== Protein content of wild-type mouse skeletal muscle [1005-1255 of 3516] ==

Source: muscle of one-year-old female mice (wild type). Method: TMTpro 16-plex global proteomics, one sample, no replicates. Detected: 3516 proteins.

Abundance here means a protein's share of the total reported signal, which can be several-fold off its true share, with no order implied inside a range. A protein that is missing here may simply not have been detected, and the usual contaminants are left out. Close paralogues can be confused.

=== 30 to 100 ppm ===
Abcb1a (ATP-dependent translocase ABCB1); Abhd11 (sn-1-specific diacylglycerol lipase ABHD11); Ablim1 (Actin-binding LIM protein 1); Acsf3 (Malonate--CoA ligase ACSF3, mitochondrial); Acyp1 (Acylphosphatase-1); Add3 (Gamma-adducin); Adhfe1 (Hydroxyacid-oxoacid transhydrogenase, mitochondrial); Adipoq (Adiponectin); Adprh (ADP-ribosylhydrolase ARH1); Adss2 (Adenylosuccinate synthetase isozyme 2); Agpat3 (1-acyl-sn-glycerol-3-phosphate acyltransferase gamma); Aimp1 (Aminoacyl tRNA synthase complex-interacting multifunctional protein 1); Alcam (CD166 antigen); Aldh1b1 (Aldehyde dehydrogenase X, mitochondrial); Anp32e (Acidic leucine-rich nuclear phosphoprotein 32 family member E); Ap1g1 (AP-1 complex subunit gamma-1); Ap1m1 (AP-1 complex subunit mu-1); Apex1 (DNA repair nuclease/redox regulator APEX1); Apip (Methylthioribulose-1-phosphate dehydratase); Apmap (Adipocyte plasma membrane-associated protein); Apob (Apolipoprotein B-100); Apoo (MICOS complex subunit Mic26); Appl1 (DCC-interacting protein 13-alpha); Arcn1 (Coatomer subunit delta); Arfgef2 (Brefeldin A-inhibited guanine nucleotide-exchange protein 2); Arhgap1 (Rho GTPase-activating protein 1); Arhgef1 (Rho guanine nucleotide exchange factor 1).
Arl8b (ADP-ribosylation factor-like protein 8B); Armt1 (Damage-control phosphatase ARMT1); Art3 (Ecto-ADP-ribosyltransferase 3); Asah1 (Acid ceramidase); Atad1 (Outer mitochondrial transmembrane helix translocase); Atp2a3 (Sarcoplasmic/endoplasmic reticulum calcium ATPase 3); Atp8a1 (Phospholipid-transporting ATPase IA); Atxn10 (Ataxin-10); Bckdhb (2-oxoisovalerate dehydrogenase subunit beta, mitochondrial); Brk1 (Protein BRICK1); C4b (Complement C4-B); Camk2d (Calcium/calmodulin-dependent protein kinase type II subunit delta); Capg (Macrophage-capping protein); Cbr4 (3-oxoacyl-[acyl-carrier-protein] reductase); Cdc37 (Hsp90 co-chaperone Cdc37); Cfi (Complement factor I); Cnn3 (Calponin-3); Coq6 (Ubiquinone biosynthesis monooxygenase COQ6, mitochondrial); Coq7 (NADPH-dependent 3-demethoxyubiquinone 3-hydroxylase, mitochondrial); Coro7 (Coronin-7); Cox6a2 (Cytochrome c oxidase subunit 6A2, mitochondrial); Cox7a2 (Cytochrome c oxidase subunit 7A2, mitochondrial); Crk (Adapter molecule crk); Ctnnd1 (Catenin delta-1); Cul2 (Cullin-2); Cul4a (Cullin-4A); Cyth3 (Cytohesin-3).
Dag1 (Dystroglycan 1); Ddah1 (N(G),N(G)-dimethylarginine dimethylaminohydrolase 1); Ddc (Aromatic-L-amino-acid decarboxylase); Ddx17 (Probable ATP-dependent RNA helicase DDX17); Ddx6 (Probable ATP-dependent RNA helicase DDX6); Dhrs11 (Dehydrogenase/reductase SDR family member 11); Diaph1 (Protein diaphanous homolog 1); Dlg1 (Disks large homolog 1); Dmap1 (DNA methyltransferase 1-associated protein 1); Dmbt1 (Scavenger receptor cysteine-rich domain-containing protein DMBT1); Dnaja1 (DnaJ homolog subfamily A member 1); Dst (Dystonin); Dtna (Dystrobrevin alpha); Edf1 (Endothelial differentiation-related factor 1); Ehd3 (EH domain-containing protein 3); Eif1ax (Eukaryotic translation initiation factor 1A, X-chromosomal); Eif3b (Eukaryotic translation initiation factor 3 subunit B); Eif3d (Eukaryotic translation initiation factor 3 subunit D); Eif3e (Eukaryotic translation initiation factor 3 subunit E); Eif3f (Eukaryotic translation initiation factor 3 subunit F); Eif3g (Eukaryotic translation initiation factor 3 subunit G); Eif3i (Eukaryotic translation initiation factor 3 subunit I); Eif4g2 (Eukaryotic translation initiation factor 4 gamma 2); Eif6 (Eukaryotic translation initiation factor 6); Elavl1 (ELAV-like protein 1); Emc1 (ER membrane protein complex subunit 1); Ensa (Alpha-endosulfine).
Epdr1 (Mammalian ependymin-related protein 1); Erp29 (Endoplasmic reticulum resident protein 29); F13a1 (Coagulation factor XIII A chain); Fam114a2 (Protein FAM114A2); Fam162a (Protein FAM162A); Fmo1 (Flavin-containing monooxygenase 1); G3bp1 (Ras GTPase-activating protein-binding protein 1); Gbe1 (1,4-alpha-glucan-branching enzyme); Gclm (Glutamate--cysteine ligase regulatory subunit); Glrx (Glutaredoxin-1); Gmpr2 (GMP reductase 2); Gna13 (Guanine nucleotide-binding protein subunit alpha-13); Gpcpd1 (Glycerophosphocholine phosphodiesterase GPCPD1); Gpx4 (Phospholipid hydroperoxide glutathione peroxidase GPX4); Gucy1b1 (Guanylate cyclase soluble subunit beta-1); H6pd (GDH/6PGL endoplasmic bifunctional protein); Hdac1 (Histone deacetylase 1); Hdgfl2 (Hepatoma-derived growth factor-related protein 2); Iars1 (Isoleucine--tRNA ligase, cytoplasmic); Ipo7 (Importin-7); Irgm1 (Immunity-related GTPase family M protein 1); Itga6 (Integrin alpha-6); Itgam (Integrin alpha-M); Jam3 (Junctional adhesion molecule C); Jmjd6 (Bifunctional arginine demethylase and lysyl-hydroxylase JMJD6); Jsrp1 (Junctional sarcoplasmic reticulum protein 1); Kank2 (KN motif and ankyrin repeat domain-containing protein 2).
Kctd12 (BTB/POZ domain-containing protein KCTD12); Klc1 (Kinesin light chain 1); Klc2 (Kinesin light chain 2); Kynu (Kynureninase); Lama3 (Laminin subunit alpha-3); Lgmn (Legumain); Lman1 (Protein ERGIC-53); Magohb (Protein mago nashi homolog 2); Man2c1 (Alpha-mannosidase 2C1); Maoa (Amine oxidase [flavin-containing] A); Map2k2 (Dual specificity mitogen-activated protein kinase kinase 2); Map2k4 (Dual specificity mitogen-activated protein kinase kinase 4); Mars1 (Methionine--tRNA ligase, cytoplasmic); Mat2a (S-adenosylmethionine synthase isoform type-2); Mbnl1 (Muscleblind-like protein 1); Mcu (Calcium uniporter protein, mitochondrial); Mecr (Enoyl-[acyl-carrier-protein] reductase, mitochondrial); Metap2 (Methionine aminopeptidase 2); Mettl26 (Methyltransferase-like 26); Mlycd (Malonyl-CoA decarboxylase, mitochondrial); Mri1 (Methylthioribose-1-phosphate isomerase); Msrb3 (Methionine-R-sulfoxide reductase B3, mitochondrial); Mt-Cyb (Cytochrome b); Mtap (S-methyl-5'-thioadenosine phosphorylase); Mtch2 (Mitochondrial carrier homolog 2); Mtdh (Protein LYRIC); Mtx1 (Metaxin-1).
Nadk2 (NAD kinase 2, mitochondrial); Naga (Alpha-N-acetylgalactosaminidase); Ndufaf4 (NADH dehydrogenase [ubiquinone] 1 alpha subcomplex assembly factor 4); Ndufb3 (NADH dehydrogenase [ubiquinone] 1 beta subcomplex subunit 3); Nono (Non-POU domain-containing octamer-binding protein); Nploc4 (Nuclear protein localization protein 4 homolog); Nqo2 (Ribosyldihydronicotinamide dehydrogenase [quinone]); Nt5e (5'-nucleotidase); Nudc (Nuclear migration protein nudC); Nudt2 (Bis(5'-nucleosyl)-tetraphosphatase [asymmetrical]); Nup133 (Nuclear pore complex protein Nup133); Ogt (UDP-N-acetylglucosamine--peptide N-acetylglucosaminyltransferase 110 kDa subunit); Osbp (Oxysterol-binding protein 1); Ostf1 (Osteoclast-stimulating factor 1); Pacsin2 (Protein kinase C and casein kinase substrate in neurons protein 2); Pcbd1 (Pterin-4-alpha-carbinolamine dehydratase); Pck2 (Phosphoenolpyruvate carboxykinase [GTP], mitochondrial); Pcyox1 (Prenylcysteine oxidase 1); Pcyt2 (Ethanolamine-phosphate cytidylyltransferase); Pdap1 (28 kDa heat- and acid-stable phosphoprotein); Pdlim2 (PDZ and LIM domain protein 2); Pdxdc1 (Pyridoxal-dependent decarboxylase domain-containing protein 1); Pepd (Xaa-Pro dipeptidase); Pfdn6 (Prefoldin subunit 6); Pgm2 (Phosphopentomutase); Pgm3 (Phosphoacetylglucosamine mutase); Pi4ka (Phosphatidylinositol 4-kinase alpha).
Plaa (Phospholipase A-2-activating protein); Plxna4 (Plexin-A4); Pnn (Pinin); Ppme1 (Protein phosphatase methylesterase 1); Ppp1r12b (Protein phosphatase 1 regulatory subunit 12B); Ppp6r3 (Serine/threonine-protein phosphatase 6 regulatory subunit 3); Prkab2 (5'-AMP-activated protein kinase subunit beta-2); Prkcsh (Glucosidase 2 subunit beta); Prkg1 (cGMP-dependent protein kinase 1); Psmb2 (Proteasome subunit beta type-2); Psmd5 (26S proteasome non-ATPase regulatory subunit 5); Psmd7 (26S proteasome non-ATPase regulatory subunit 7); Ptgr3 (Prostaglandin reductase-3); Ptpn11 (Tyrosine-protein phosphatase non-receptor type 11); Pxn (Paxillin); Rab21 (Ras-related protein Rab-21); Rab35 (Ras-related protein Rab-35); Rab5c (Ras-related protein Rab-5C); Raly (RNA-binding protein Raly); Ranbp1 (Ran-specific GTPase-activating protein); Rbbp4 (Histone-binding protein RBBP4); Rbm8a (RNA-binding protein 8A); Rcsd1 (CapZ-interacting protein); Rnpep (Aminopeptidase B); Rpl13 (Large ribosomal subunit protein eL13); Rpl13a (Large ribosomal subunit protein uL13); Rpl15 (Large ribosomal subunit protein eL15).
Rpl18a (Large ribosomal subunit protein eL20); Rpl23 (Large ribosomal subunit protein uL14); Rpl23a (Large ribosomal subunit protein uL23); Rpl30 (Large ribosomal subunit protein eL30); Rpl34 (Large ribosomal subunit protein eL34); Rpl35 (Large ribosomal subunit protein uL29); Rps15a (Small ribosomal subunit protein uS8); Rps17 (Small ribosomal subunit protein eS17); Rps20 (Small ribosomal subunit protein uS10); Rps24 (Small ribosomal subunit protein eS24); Rps25 (Small ribosomal subunit protein eS25); Rtn4ip1 (NAD(P)H oxidoreductase RTN4IP1, mitochondrial); Sec22b (Vesicle-trafficking protein SEC22b); Serpina3m (Serine protease inhibitor A3M); Sf3a1 (Splicing factor 3A subunit 1); Sgta (Small glutamine-rich tetratricopeptide repeat-containing protein alpha); Sh3glb1 (Endophilin-B1); Slc12a2 (Solute carrier family 12 member 2); Slc16a1 (Monocarboxylate transporter 1); Slc25a1 (Tricarboxylate transport protein, mitochondrial); Slc25a10 (Mitochondrial dicarboxylate carrier); Slc8a1 (Sodium/calcium exchanger 1); Smarcc2 (SWI/SNF complex subunit SMARCC2); Smc1a (Structural maintenance of chromosomes protein 1A); Smc3 (Structural maintenance of chromosomes protein 3); Smpx (Small muscular protein); Snrnp70 (U1 small nuclear ribonucleoprotein 70 kDa).
Snx1 (Sorting nexin-1); Snx27 (Sorting nexin-27); Sorbs3 (Vinexin); Speg (Striated muscle-specific serine/threonine-protein kinase); Spg7 (Mitochondrial inner membrane m-AAA protease component paraplegin); Sri (Sorcin); Srprb (Signal recognition particle receptor subunit beta); Srsf3 (Serine/arginine-rich splicing factor 3); Srsf7 (Serine/arginine-rich splicing factor 7); Stbd1 (Starch-binding domain-containing protein 1); Stoml2 (Stomatin-like protein 2, mitochondrial); Supt5h (Transcription elongation factor SPT5); Tcea1 (Transcription elongation factor A protein 1); Tcof1 (Treacle protein); Tfam (Transcription factor A, mitochondrial); Tfrc (Transferrin receptor protein 1); Thrap3 (Thyroid hormone receptor-associated protein 3); Tigar (Fructose-2,6-bisphosphatase TIGAR); Timm50 (Mitochondrial import inner membrane translocase subunit TIM50); Tmpo (Lamina-associated polypeptide 2, isoforms alpha/zeta); Tpd52 (Tumor protein D52); Tpd52l2 (Tumor protein D54); Tsfm (Elongation factor Ts, mitochondrial); Ttll12 (Tubulin--tyrosine ligase-like protein 12); Tubb1 (Tubulin beta-1 chain); Twf1 (Twinfilin-1); Txlnb (Beta-taxilin).
Txnl1 (Thioredoxin-like protein 1); U2af2 (Splicing factor U2AF 65 kDa subunit); Uap1l1 (UDP-N-acetylhexosamine pyrophosphorylase-like protein 1); Ubac1 (Ubiquitin-associated domain-containing protein 1); Upf1 (Regulator of nonsense transcripts 1); Usp7 (Ubiquitin carboxyl-terminal hydrolase 7); Vps4a (Vacuolar protein sorting-associated protein 4A); Ybx3 (Y-box-binding protein 3).